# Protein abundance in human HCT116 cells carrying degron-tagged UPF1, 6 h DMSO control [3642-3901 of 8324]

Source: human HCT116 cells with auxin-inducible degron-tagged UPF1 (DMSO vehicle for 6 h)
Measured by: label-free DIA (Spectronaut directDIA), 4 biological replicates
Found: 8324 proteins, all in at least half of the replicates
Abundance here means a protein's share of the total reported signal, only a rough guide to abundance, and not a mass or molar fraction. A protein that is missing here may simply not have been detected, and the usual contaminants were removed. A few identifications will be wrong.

3642. PRNP – Major prion protein  25 ppm
3643. NFKB1 – Nuclear factor NF-kappa-B p105 subunit  25 ppm
3644. BAG5 – BAG family molecular chaperone regulator 5  25 ppm
3645. CMTM6 – CKLF-like MARVEL transmembrane domain-containing protein 6  25 ppm
3646. TBX2 – T-box transcription factor TBX2  25 ppm
3647. ATPAF2 – ATP synthase mitochondrial F1 complex assembly factor 2  25 ppm
3648. VMP1 – Vacuole membrane protein 1  25 ppm
3649. ZBTB7A – Zinc finger and BTB domain-containing protein 7A  25 ppm
3650. STAU2 – Double-stranded RNA-binding protein Staufen homolog 2  25 ppm
3651. CCZ1 – Vacuolar fusion protein CCZ1 homolog  25 ppm
3652. URI1 – Unconventional prefoldin RPB5 interactor 1  25 ppm
3653. MYC – Myc proto-oncogene protein  25 ppm
3654. SRFBP1 – Serum response factor-binding protein 1  25 ppm
3655. PTK2 – Focal adhesion kinase 1  24 ppm
3656. GLYR1 – Cytokine-like nuclear factor N-PAC  24 ppm
3657. CHEK1 – Serine/threonine-protein kinase Chk1  24 ppm
3658. GTF2A1 – Transcription initiation factor IIA subunit 1  24 ppm
3659. GNPNAT1 – Glucosamine 6-phosphate N-acetyltransferase  24 ppm
3660. ANKRD17 – Ankyrin repeat domain-containing protein 17  24 ppm
3661. ADI1 – Acireductone dioxygenase  24 ppm
3662. BCL2L12 – Bcl-2-like protein 12  24 ppm
3663. GNPAT – Dihydroxyacetone phosphate acyltransferase  24 ppm
3664. SMG8 – Nonsense-mediated mRNA decay factor SMG8  24 ppm
3665. TSPAN6 – Tetraspanin-6  24 ppm
3666. TYMP – Thymidine phosphorylase  24 ppm
3667. HMOX1 – Heme oxygenase 1  24 ppm
3668. MAZ – Myc-associated zinc finger protein  24 ppm
3669. THOC5 – THO complex subunit 5  24 ppm
3670. HNF1B – Hepatocyte nuclear factor 1-beta  24 ppm
3671. VAMP7 – Vesicle-associated membrane protein 7  24 ppm
3672. TEX10 – Testis-expressed protein 10  24 ppm
3673. C19orf33  24 ppm
3674. GPC4 – Glypican-4  24 ppm
3675. GIT1 – ARF GTPase-activating protein GIT1  24 ppm
3676. EDRF1 – Erythroid differentiation-related factor 1  24 ppm
3677. DCUN1D5 – DCN1-like protein 5  24 ppm
3678. MPHOSPH8 – M-phase phosphoprotein 8  24 ppm
3679. THOC7 – THO complex subunit 7  24 ppm
3680. MEA1 – Male-enhanced antigen 1  24 ppm
3681. HEATR6 – HEAT repeat-containing protein 6  24 ppm
3682. SH3GLB2 – Endophilin-B2  24 ppm
3683. KAT8 – Histone acetyltransferase KAT8  24 ppm
3684. SLC39A11 – Zinc transporter ZIP11  24 ppm
3685. NDE1 – Nuclear distribution protein nudE homolog 1  24 ppm
3686. CRLF3 – Cytokine receptor-like factor 3  24 ppm
3687. PEX12 – Peroxisome assembly protein 12  24 ppm
3688. GLUL – Glutamine synthetase  24 ppm
3689. SOX9 – Transcription factor SOX-9  24 ppm
3690. MAFF – Transcription factor MafF  24 ppm
3691. SEPTIN10 – Septin-10  24 ppm
3692. TMEM41A – Transmembrane protein 41A  24 ppm
3693. IPO11 – Importin-11  24 ppm
3694. ZCRB1 – Zinc finger CCHC-type and RNA-binding motif-containing protein 1  24 ppm
3695. MCM3AP – Germinal-center associated nuclear protein  24 ppm
3696. ZCCHC9 – Zinc finger CCHC domain-containing protein 9  24 ppm
3697. TBC1D24 – TBC1 domain family member 24  24 ppm
3698. CNIH1 – Protein cornichon homolog 1  24 ppm
3699. CDC42BPA – Serine/threonine-protein kinase MRCK alpha  24 ppm
3700. ARHGEF7 – Rho guanine nucleotide exchange factor 7  24 ppm
3701. SELENOH – Selenoprotein H  24 ppm
3702. XPO7 – Exportin-7  24 ppm
3703. GDPD1 – Lysophospholipase D GDPD1  24 ppm
3704. SLC35B1 – Solute carrier family 35 member B1  24 ppm
3705. GCLC – Glutamate--cysteine ligase catalytic subunit  24 ppm
3706. AVL9 – Late secretory pathway protein AVL9 homolog  24 ppm
3707. ATG7 – Ubiquitin-like modifier-activating enzyme ATG7  24 ppm
3708. HK2 – Hexokinase-2  24 ppm
3709. TMBIM1 – Protein lifeguard 3  24 ppm
3710. ASCC2 – Activating signal cointegrator 1 complex subunit 2  24 ppm
3711. MYO18A  24 ppm
3712. PTTG1IP – Pituitary tumor-transforming gene 1 protein-interacting protein  24 ppm
3713. CAMK2G – Calcium/calmodulin-dependent protein kinase type II subunit gamma  24 ppm
3714. LIMD1 – LIM domain-containing protein 1  24 ppm
3715. NT5DC3 – 5'-nucleotidase domain-containing protein 3  24 ppm
3716. SLK – STE20-like serine/threonine-protein kinase  24 ppm
3717. EXOC4 – Exocyst complex component 4  24 ppm
3718. ANAPC5 – Anaphase-promoting complex subunit 5  24 ppm
3719. PEA15 – Astrocytic phosphoprotein PEA-15  24 ppm
3720. EIF2B5 – Translation initiation factor eIF2B subunit epsilon  24 ppm
3721. VPS36 – Vacuolar protein-sorting-associated protein 36  24 ppm
3722. GEMIN6 – Gem-associated protein 6  24 ppm
3723. PEX5 – Peroxisomal targeting signal 1 receptor  24 ppm
3724. ENPP7 – Ectonucleotide pyrophosphatase/phosphodiesterase family member 7  24 ppm
3725. NIPBL – Nipped-B-like protein  24 ppm
3726. CNOT9 – CCR4-NOT transcription complex subunit 9  24 ppm
3727. RHOF – Rho-related GTP-binding protein RhoF  24 ppm
3728. GRPEL2 – GrpE protein homolog 2, mitochondrial  24 ppm
3729. OPA3 – Optic atrophy 3 protein  24 ppm
3730. ODR4 – Protein odr-4 homolog  24 ppm
3731. PROSER2 – Proline and serine-rich protein 2  24 ppm
3732. WDR44 – WD repeat-containing protein 44  24 ppm
3733. FAM186A – Protein FAM186A  24 ppm
3734. C1GALT1 – Glycoprotein-N-acetylgalactosamine 3-beta-galactosyltransferase 1  24 ppm
3735. NUMB – Protein numb homolog  24 ppm
3736. VPS33B – Vacuolar protein sorting-associated protein 33B  24 ppm
3737. AGAP2 – Arf-GAP with GTPase, ANK repeat and PH domain-containing protein 2  24 ppm
3738. USP16 – Ubiquitin carboxyl-terminal hydrolase 16  24 ppm
3739. INTS5 – Integrator complex subunit 5  24 ppm
3740. THEM4 – Acyl-coenzyme A thioesterase THEM4  24 ppm
3741. HIP1 – Huntingtin-interacting protein 1  24 ppm
3742. TBP – TATA-box-binding protein  23 ppm
3743. CYB5R1 – NADH-cytochrome b5 reductase 1  23 ppm
3744. ZFAND1 – AN1-type zinc finger protein 1  23 ppm
3745. NEDD4L – E3 ubiquitin-protein ligase NEDD4-like  23 ppm
3746. SSH1 – Protein phosphatase Slingshot homolog 1  23 ppm
3747. HACD2 – Very-long-chain (3R)-3-hydroxyacyl-CoA dehydratase 2  23 ppm
3748. RTCA – RNA 3'-terminal phosphate cyclase  23 ppm
3749. SLC22A18  23 ppm
3750. WDR70 – WD repeat-containing protein 70  23 ppm
3751. SDHDP6  23 ppm
3752. GINS1 – DNA replication complex GINS protein PSF1  23 ppm
3753. SRC – Proto-oncogene tyrosine-protein kinase Src  23 ppm
3754. GGCX – Vitamin K-dependent gamma-carboxylase  23 ppm
3755. STRN – Striatin  23 ppm
3756. NR2F2 – COUP transcription factor 2  23 ppm
3757. EGFL7 – Epidermal growth factor-like protein 7  23 ppm
3758. KNOP1 – Lysine-rich nucleolar protein 1  23 ppm
3759. SHCBP1 – SHC SH2 domain-binding protein 1  23 ppm
3760. CLP1 – Polyribonucleotide 5'-hydroxyl-kinase Clp1  23 ppm
3761. ARL2BP – ADP-ribosylation factor-like protein 2-binding protein  23 ppm
3762. FLYWCH1 – FLYWCH-type zinc finger-containing protein 1  23 ppm
3763. KDM4B – Lysine-specific demethylase 4B  23 ppm
3764. CFDP1 – Craniofacial development protein 1  23 ppm
3765. FNDC3A – Fibronectin type-III domain-containing protein 3A  23 ppm
3766. POGLUT3 – Protein O-glucosyltransferase 3  23 ppm
3767. EP400 – E1A-binding protein p400  23 ppm
3768. RTF2 – Replication termination factor 2  23 ppm
3769. HSPB11  23 ppm
3770. THNSL1 – Threonine synthase-like 1  23 ppm
3771. RPUSD3 – Mitochondrial mRNA pseudouridine synthase RPUSD3  23 ppm
3772. DOHH – Deoxyhypusine hydroxylase  23 ppm
3773. L3MBTL3 – Lethal(3)malignant brain tumor-like protein 3  23 ppm
3774. NFAT5 – Nuclear factor of activated T-cells 5  23 ppm
3775. DIS3L2 – DIS3-like exonuclease 2  23 ppm
3776. PPFIA1 – Liprin-alpha-1  23 ppm
3777. DNMBP – Dynamin-binding protein  23 ppm
3778. SUN2 – SUN domain-containing protein 2  23 ppm
3779. GDF15 – Growth/differentiation factor 15  23 ppm
3780. INTS12 – Integrator complex subunit 12  23 ppm
3781. CIP2A – Protein CIP2A  23 ppm
3782. DKK1 – Dickkopf-related protein 1  23 ppm
3783. PIGK – GPI-anchor transamidase  23 ppm
3784. AARS2 – Alanine--tRNA ligase, mitochondrial  23 ppm
3785. VPS18 – Vacuolar protein sorting-associated protein 18 homolog  23 ppm
3786. PRPF39 – Pre-mRNA-processing factor 39  23 ppm
3787. TAF2 – Transcription initiation factor TFIID subunit 2  23 ppm
3788. SLC35A4 – SLC35A4 upstream open reading frame protein  23 ppm
3789. NCK1 – SH2/SH3 adapter protein NCK1  23 ppm
3790. UACA – Uveal autoantigen with coiled-coil domains and ankyrin repeats  23 ppm
3791. LLGL1 – Lethal(2) giant larvae protein homolog 1  23 ppm
3792. NCAPD3 – Condensin-2 complex subunit D3  23 ppm
3793. COG4 – Conserved oligomeric Golgi complex subunit 4  23 ppm
3794. TCP11L2 – T-complex protein 11-like protein 2  23 ppm
3795. COMMD4 – COMM domain-containing protein 4  23 ppm
3796. TEAD4 – Transcriptional enhancer factor TEF-3  23 ppm
3797. TRUB2 – Pseudouridylate synthase TRUB2, mitochondrial  23 ppm
3798. ECT2 – Protein ECT2  23 ppm
3799. DOCK9 – Dedicator of cytokinesis protein 9  23 ppm
3800. SGTB – Small glutamine-rich tetratricopeptide repeat-containing protein beta  23 ppm
3801. PAXBP1 – PAX3- and PAX7-binding protein 1  23 ppm
3802. BROX – BRO1 domain-containing protein BROX  23 ppm
3803. MARS2 – Methionine--tRNA ligase, mitochondrial  23 ppm
3804. CIB1 – Calcium and integrin-binding protein 1  23 ppm
3805. NPC1 – NPC intracellular cholesterol transporter 1  23 ppm
3806. FAM177A1 – Protein FAM177A1  23 ppm
3807. DUS3L – tRNA-dihydrouridine(47) synthase [NAD(P)(+)]-like  23 ppm
3808. STAT3 – Signal transducer and activator of transcription 3  23 ppm
3809. ZC3H8 – Zinc finger CCCH domain-containing protein 8  22 ppm
3810. PURA – Transcriptional activator protein Pur-alpha  22 ppm
3811. C1orf122 – Uncharacterized protein C1orf122  22 ppm
3812. HOOK1 – Protein Hook homolog 1  22 ppm
3813. SP3 – Transcription factor Sp3  22 ppm
3814. SPECC1L – Cytospin-A  22 ppm
3815. ZNF598 – E3 ubiquitin-protein ligase ZNF598  22 ppm
3816. RMDN3 – Regulator of microtubule dynamics protein 3  22 ppm
3817. SLC31A1 – High affinity copper uptake protein 1  22 ppm
3818. PPP2R1B – Serine/threonine-protein phosphatase 2A 65 kDa regulatory subunit A beta isoform  22 ppm
3819. NKAP – NF-kappa-B-activating protein  22 ppm
3820. OAS3 – 2'-5'-oligoadenylate synthase 3  22 ppm
3821. PARS2 – Probable proline--tRNA ligase, mitochondrial  22 ppm
3822. STIM1 – Stromal interaction molecule 1  22 ppm
3823. ACAD8 – Isobutyryl-CoA dehydrogenase, mitochondrial  22 ppm
3824. MSMO1 – Methylsterol monooxygenase 1  22 ppm
3825. LIAS – Lipoyl synthase, mitochondrial  22 ppm
3826. RARS2 – Probable arginine--tRNA ligase, mitochondrial  22 ppm
3827. LGMN – Legumain  22 ppm
3828. STAM2 – Signal transducing adapter molecule 2  22 ppm
3829. ATRAID – All-trans retinoic acid-induced differentiation factor  22 ppm
3830. VCPIP1 – Deubiquitinating protein VCPIP1  22 ppm
3831. ALDH5A1 – Succinate-semialdehyde dehydrogenase, mitochondrial  22 ppm
3832. DOCK7 – Dedicator of cytokinesis protein 7  22 ppm
3833. CLASP2 – CLIP-associating protein 2  22 ppm
3834. LMF2 – Lipase maturation factor 2  22 ppm
3835. IKBKG – NF-kappa-B essential modulator  22 ppm
3836. NFKBIB – NF-kappa-B inhibitor beta  22 ppm
3837. LPP – Lipoma-preferred partner  22 ppm
3838. NMNAT1 – Nicotinamide/nicotinic acid mononucleotide adenylyltransferase 1  22 ppm
3839. COQ8B – Atypical kinase COQ8B, mitochondrial  22 ppm
3840. PIK3CA – Phosphatidylinositol 4,5-bisphosphate 3-kinase catalytic subunit alpha isoform  22 ppm
3841. NRBP1 – Nuclear receptor-binding protein  22 ppm
3842. RUNX1 – Runt-related transcription factor 1  22 ppm
3843. DGCR8 – Microprocessor complex subunit DGCR8  22 ppm
3844. BCKDHB – 2-oxoisovalerate dehydrogenase subunit beta, mitochondrial  22 ppm
3845. CENPF – Centromere protein F  22 ppm
3846. PARD6G – Partitioning defective 6 homolog gamma  22 ppm
3847. KIF20A – Kinesin-like protein KIF20A  22 ppm
3848. PTGR1 – Prostaglandin reductase 1  22 ppm
3849. RAB5B – Ras-related protein Rab-5B  22 ppm
3850. CEBPB – CCAAT/enhancer-binding protein beta  22 ppm
3851. BRAT1 – Integrator complex assembly factor BRAT1  22 ppm
3852. SDCBP – Syntenin-1  22 ppm
3853. NSD2 – Histone-lysine N-methyltransferase NSD2  22 ppm
3854. MED19 – Mediator of RNA polymerase II transcription subunit 19  22 ppm
3855. UTP25 – U3 small nucleolar RNA-associated protein 25 homolog  22 ppm
3856. SDF2 – Stromal cell-derived factor 2  22 ppm
3857. MINK1 – Misshapen-like kinase 1  22 ppm
3858. TUBGCP2 – Gamma-tubulin complex component 2  22 ppm
3859. MOSPD1 – Motile sperm domain-containing protein 1  22 ppm
3860. TOM1L1 – TOM1-like protein 1  22 ppm
3861. ZMYM3 – Zinc finger MYM-type protein 3  22 ppm
3862. PTGR2 – Prostaglandin reductase 2  22 ppm
3863. ZFAND5 – AN1-type zinc finger protein 5  22 ppm
3864. SPATA5L1  22 ppm
3865. ISOC2 – Isochorismatase domain-containing protein 2  22 ppm
3866. TIMMDC1 – Complex I assembly factor TIMMDC1, mitochondrial  22 ppm
3867. FRG1 – Protein FRG1  22 ppm
3868. DCTN3 – Dynactin subunit 3  22 ppm
3869. ARID1A – AT-rich interactive domain-containing protein 1A  22 ppm
3870. POLA1 – DNA polymerase alpha catalytic subunit  22 ppm
3871. AEBP2 – Zinc finger protein AEBP2  22 ppm
3872. COX6A1 – Cytochrome c oxidase subunit 6A1, mitochondrial  22 ppm
3873. NUDT2 – Bis(5'-nucleosyl)-tetraphosphatase [asymmetrical]  22 ppm
3874. TMEM160 – Transmembrane protein 160  22 ppm
3875. SERF2 – Small EDRK-rich factor 2  22 ppm
3876. SLC25A15 – Mitochondrial ornithine transporter 1  22 ppm
3877. SLC25A32 – Solute carrier family 25 member 32  22 ppm
3878. ZWINT – Outer kinetochore KNL1 complex subunit ZWINT  22 ppm
3879. FANCD2 – Fanconi anemia group D2 protein  22 ppm
3880. ANKRD40 – Ankyrin repeat domain-containing protein 40  22 ppm
3881. HNRNPLL – Heterogeneous nuclear ribonucleoprotein L-like  22 ppm
3882. KLC3 – Kinesin light chain 3  22 ppm
3883. SUOX – Sulfite oxidase, mitochondrial  22 ppm
3884. USP13 – Ubiquitin carboxyl-terminal hydrolase 13  22 ppm
3885. DMAC2 – Distal membrane-arm assembly complex protein 2  22 ppm
3886. GPX4 – Phospholipid hydroperoxide glutathione peroxidase GPX4  22 ppm
3887. GDA – Guanine deaminase  22 ppm
3888. POTEI – POTE ankyrin domain family member I  22 ppm
3889. SERPINE2 – Glia-derived nexin  22 ppm
3890. SAMD1 – Sterile alpha motif domain-containing protein 1  22 ppm
3891. TRIM11 – E3 ubiquitin-protein ligase TRIM11  22 ppm
3892. BICDL2 – BICD family-like cargo adapter 2  22 ppm
3893. FAM169A – Soluble lamin-associated protein of 75 kDa  22 ppm
3894. NUDT4B – Diphosphoinositol polyphosphate phosphohydrolase NUDT4B  22 ppm
3895. SEMA7A – Semaphorin-7A  22 ppm
3896. PHF3 – PHD finger protein 3  22 ppm
3897. PPP6R2 – Serine/threonine-protein phosphatase 6 regulatory subunit 2  22 ppm
3898. EFR3A – Protein EFR3 homolog A  21 ppm
3899. GGA1 – ADP-ribosylation factor-binding protein GGA1  21 ppm
3900. PPIL1 – Peptidyl-prolyl cis-trans isomerase-like 1  21 ppm
3901. EXOC3 – Exocyst complex component 3  21 ppm